# cyc-2.2, Probable cytochrome c 2.2, Caenorhabditis elegans

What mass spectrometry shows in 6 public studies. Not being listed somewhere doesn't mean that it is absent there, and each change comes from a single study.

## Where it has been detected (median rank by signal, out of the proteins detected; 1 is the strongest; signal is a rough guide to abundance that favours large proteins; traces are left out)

L4 larva: no. 1100 of 6000 (1 study)
whole body: no. 2000 of 5200 (2 studies, 350 to 3600)
young adult: no. 3200 of 5400 (1 study)
whole animal: no. 4100 of 6000 (1 study)

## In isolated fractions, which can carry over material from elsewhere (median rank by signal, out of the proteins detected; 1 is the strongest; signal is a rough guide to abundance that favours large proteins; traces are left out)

L4 larva, mitochondria: no. 1300 of 5900 (1 study)

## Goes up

soluble fraction of lysate from non-synchronized hsp-17 deletion Caenorhabditis elegans heated at 37 °C | added Sip1 vs no added chaperone | quantified only in plus Sip1 (n=4)
whole 4-day-old adult Caenorhabditis elegans EG1285 unc-47p::GFP GABAergic reporter worms | 200 µg/mL silica nanoparticles vs water mock control | 3.3-fold (n=6)

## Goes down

1-day-old adult Caenorhabditis elegans wild-type worms | cisplatin (300 ug/ml, 6 h) vs untreated | 1.4-fold (n=4)
1-day-old adult Caenorhabditis elegans sek-1 mutant worms | cisplatin (300 ug/ml, 6 h) vs untreated, in sek-1 mutants | 1.5-fold (n=4)